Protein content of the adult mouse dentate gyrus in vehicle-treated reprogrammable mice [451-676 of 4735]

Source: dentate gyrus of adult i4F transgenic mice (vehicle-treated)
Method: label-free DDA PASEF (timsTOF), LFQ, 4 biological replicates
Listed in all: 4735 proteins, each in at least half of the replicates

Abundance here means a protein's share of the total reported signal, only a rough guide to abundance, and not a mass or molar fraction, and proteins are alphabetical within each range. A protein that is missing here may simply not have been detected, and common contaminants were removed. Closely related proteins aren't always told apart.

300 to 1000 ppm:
Acad8
Acad9
Acadm
Acot13
Acsl1
Adam22
Agpat1
Ak1
Akr1b1
Anks1b
Anxa7
Ap3d1
Armc1
Armc10
Atm
Atp5mk
Atp8a1
Bdh1
Bsn
C1qa
C1qc
Cadps
Cdk5
Chchd3
Cisd1
Cndp2
Cnrip1
Coa3
Comtd1
Crip2
Csmd2
Csnk2a1
Cttnbp2
Dclk1
Ddx39b
Dlg1
Dmtn
Dnajc6
Dnm1l
Dusp3
Dynlrb1
Eef1g
Eif4a1
Elmo2
Epb41l3
Epha4
Etfdh
Fasn
Fscn1
Gatd3
Gdap1
Git1
Gnai1
Gpd1
Gpi
Gstm1
H1-3
H2bc4/H2bc18/H2bc9/…
Hexb
Hsd17b10
Hsph1
Kcnd2
Kgd4
Kif5c
Lasp1
Ly6h
Map6d1
Micos10
mt-Nd2
Mtnd5
Mtx1
Myo5a
Ndufs5
Nefl
Nisch
Nlgn3
Nrcam
Ntm
Opa1
Pccb
Pclo
Pdcd6
Pfkp
Pfn2
Pgp
Phf24
Pip4k2a
Pip4k2b
Ppp1cb
Ppp2r5e
Prdx1
Prkcsh
Prrt1
Psd3
Psmc2
Psmc3
Psmd2
Pspc1
Ptbp2
Ptk2b
Ptprd
Ptrh2
Qdpr
Rab10
Rab1b
Rab2a
Rap2a
Rap2b
Rpl12
Rpl19
Rpl23
Rpl7
Rpl9
Rps17
Rps21
Scamp3
Septin11
Septin2
Sfxn5
Slc25a11
Slc25a13
Slc4a10
Snd1
Snph
Snx27
Sobp
Srsf1
Strn4
Stx1b
Sumo2/Sumo3
Sv2a
Timm9
Tmod2
Tollip
Tom1l2
Tpd52
Tpm3
Trim28
Ttn
Vat1
Vps41
Vta1
Ywhag
Ywhaq

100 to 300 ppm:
Acsf2
Actr1a
Actr1b
Adgrl1
Anp32a
Asphd2
Atp6v1d
Atp6v1f
Bpnt1
Cacnb4
Ccar2
Cct7
Cdc37
Clasp2
Clybl
Ctnnb1
Ctnnd2
Ctsd
Cyfip1
Ehd3
Epb41l2
Faah
Fkbp8
Get3
Gng2
Hadhb
Hnrnpd
Hp1bp3
Iqsec1
Khsrp
Lrrc57
Matr3
Mgll
Myadm
Myl12b
Nadk2
Nbea
Ndufa5
Ndufa8
Ndufaf3
Nefm
Nherf1
Nudt2
Pabpc1
Pak1
Pcca
Ppfia3
Praf2
Prkar2a
Prkcb
Psmc4
Ptprk
Ptprs
Rab14
Rab18
Rap1gds1
Rpl13a
Rplp0
Rtn3
Scn2a
Sfpq
Sgta
Slc24a2
Slc25a31
Slc6a17
Slc8a1
Spr
Src
Srcin1
Stip1
Syt7
Tf
Timm29
Timm8a1
Tln2
Tmpo
Tpp1
Twf1
Ube2v1
Uqcrh
Vps35
Wdr7